SLC30A10 (Calcium/manganese antiporter SLC30A10), Homo sapiens

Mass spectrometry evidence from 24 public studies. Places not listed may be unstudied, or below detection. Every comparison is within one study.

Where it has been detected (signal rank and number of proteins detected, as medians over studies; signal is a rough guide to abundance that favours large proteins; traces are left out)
- hepatocytes: no. 2800 of 5200 (2 studies, 2700 to 2800)
- primary hepatocytes: no. 3400 of 5400 (2 studies, 3100 to 3800)
- HepG2 cells: no. 4100 of 7700 (3 studies, 3300 to 4200)
- liver: no. 4400 of 7000 (3 studies, 3300 to 5100)
- Huh7 cells: no. 5100 of 8700 (4 studies, 2700 to 6600)

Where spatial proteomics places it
- plasma membrane: iNeurons

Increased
- 10 mM FAC vs untreated — human Huh7 hepatoma cells — 1.6x (n=4)
- 10 mM FAC with copper vs untreated — human Huh7 hepatoma cells — 1.5x (n=4)
- Zika virus infection vs mock, in empty-vector control cells — human Huh7.5 hepatoma cells transduced with lentivirus — 2.3x (n=4)
- day 11 of differentiation vs day 0 iPSCs — human Ff-I01 iPSCs differentiated into hepatocyte-like cells in 2D culture — 2.2x (n=3)
- day 13 of differentiation vs day 0 iPSCs — human Ff-I01 iPSCs differentiated into hepatocyte-like cells in 2D culture — 6.8x (n=3)
- day 21 of differentiation vs day 0 iPSCs — human Ff-I01 iPSCs differentiated into hepatocyte-like cells in 2D culture — 11x (n=3)
- ATP6V1E1 knockdown vs non-targeting control — lysosomes isolated by Lyso-IP from human K562 CRISPRi cells (total lysosomal extract) — 1.8x (n=3)
- imatinib vs untreated in K562 — human K562 chronic myeloid leukemia cells and their imatinib-resistant derivative ImR — 2.7x (n=4)
- hepatocellular carcinoma tumor vs adjacent non-tumor tissue — liver tissue from patients with hepatocellular carcinoma — 2.1x (n=124)

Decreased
- term vs second trimester gestation — extracellular vesicles isolated from human amniotic fluid — 11x (n=6)
- iPSC 201B7 vs parental dermal fibroblasts — human induced pluripotent stem cells 201B7 vs human dermal fibroblasts HDF1388 in culture — quantified only in Fibroblasts (n=3)
- 48 h after enzymatic dissociation vs undissociated monolayer — human induced pluripotent stem cell-derived retinal pigment epithelium monolayers — 1.5x (n=3)

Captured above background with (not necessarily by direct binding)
- wild-type envelope pull-down vs control pull-down — anti-FLAG pull-downs from human Huh7 cells expressing FLAG-tagged dengue virus envelope protein — 8.1x (n=3)

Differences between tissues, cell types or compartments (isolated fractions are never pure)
- hepatic stellate cells vs hepatocytes — Homo sapiens — quantified only in Hepatocytes (n=3)
- liver sinusoidal endothelial cells vs hepatocytes — Homo sapiens — quantified only in Hepatocytes (n=3)

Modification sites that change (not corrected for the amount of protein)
- S402 phosphorylation (Q6XR72): 10% serum (10 min) vs untreated — human DLD-1 cells — 11x lower (n=4)